## VAT1 (Vesicle amine transport 1) in Bos taurus [F1MUP9]

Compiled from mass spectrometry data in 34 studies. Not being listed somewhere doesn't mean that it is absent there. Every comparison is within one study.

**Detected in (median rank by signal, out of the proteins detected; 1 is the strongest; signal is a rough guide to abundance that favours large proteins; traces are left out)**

- anterior pituitary  rank 93 of 3800 (1 study)
- milk somatic cells  rank 90 of 1500 (1 study)
- kidney  rank 180 of 5200 (1 study)
- submandibular gland  rank 160 of 3100 (1 study)
- arcuate nucleus  rank 270 of 4300 (1 study)
- granulosa cells  rank 280 of 4100 (1 study)
- corpus luteum  rank 220 of 1700 (1 study)
- milk (Bos mutus with Bos taurus)  rank 120 of 410 (1 study)
- endometrial epithelial cells  rank 260 of 1700 (1 study)
- testis  rank 440 of 4400 (1 study)
- 4-6 cell embryo  rank 280 of 1600 (1 study)
- cottage cheese (microbial community with Bos taurus)  rank 200 of 700 (1 study)
- blastocyst  rank 360 of 2200 (2 studies, 290 to 430)
- sour cream (microbial community with Bos taurus)  rank 160 of 400 (1 study)
- milk  rank 160 of 400 (3 studies, 100 to 180)
- 8-12 cell embryo  rank 390 of 1600 (1 study)
- rumen epithelium  rank 540 of 3000 (1 study)
- Brie cheese (microbial community with Bos taurus)  rank 380 of 1400 (1 study)
- peripheral blood lymphocytes  rank 440 of 1900 (1 study)
- cerebral cortex  rank 410 of 1200 (1 study)
- kefir (microbial community with Bos taurus)  rank 240 of 390 (1 study)
- yogurt (microbial community with Bos taurus)  rank 300 of 580 (1 study)
- embryo  rank 530 of 1700 (1 study)
- sperm  rank 530 of 1700 (3 studies, 460 to 730)
- cumulus cells  rank 710 of 2100 (1 study)
- myoblasts  rank 1600 of 4800 (1 study)
- MDBK cells  rank 2000 of 3100 (1 study)
- MDBK cells (Bos taurus with Caprine alphaherpesvirus 1)  rank 2000 of 3100 (1 study)

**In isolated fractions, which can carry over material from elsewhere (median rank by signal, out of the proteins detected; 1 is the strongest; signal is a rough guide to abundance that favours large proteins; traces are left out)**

- seminal plasma, extracellular vesicles  rank 70 of 1800 (1 study)
- ovarian cortex, decellularized extracellular matrix  rank 150 of 1900 (1 study)
- milk, extracellular vesicles  rank 100 of 500 (2 studies, 96 to 110)
- ovarian medulla, decellularized extracellular matrix  rank 230 of 2200 (1 study)
- infant formula, extracellular vesicles  rank 110 of 480 (1 study)
- BL20 cells, extracellular vesicles (Bos taurus with Theileria annulata)  rank 150 of 810 (1 study)
- blood serum, filter-retained particles  rank 200 of 1100 (1 study)
- oviduct, decellularized extracellular matrix  rank 370 of 2500 (1 study)
- uterine fluid, extracellular vesicles  rank 310 of 1600 (2 studies, 260 to 360)
- lens cortex, insoluble fraction  rank 320 of 1200 (1 study)
- rod outer segments, membranes  rank 520 of 2900 (1 study)
- endometrium, decellularized extracellular matrix  rank 430 of 1900 (1 study)
- heart, mitochondria  rank 910 of 3500 (1 study)

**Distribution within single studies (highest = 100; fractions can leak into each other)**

- ovarian cortex decellularized extracellular matrix 100, ovarian medulla decellularized extracellular matrix 70, oviduct decellularized extracellular matrix 30, endometrium decellularized extracellular matrix 22

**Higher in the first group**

- conventional differentiation medium vs undifferentiated myoblasts in myoblast medium — primary bovine myoblast lines derived from skeletal muscle and expanded in culture — 2.7× (n=2)

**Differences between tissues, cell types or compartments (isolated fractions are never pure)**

- outer cortex region 1 vs outer cortex region 2 — soluble fraction of lens cortex fiber cells from bovine lenses — 1.8× lower (n=4)
- outer cortex region 2 vs inner cortex — insoluble fraction of lens cortex fiber cells from bovine lenses — 2.6× higher (n=4)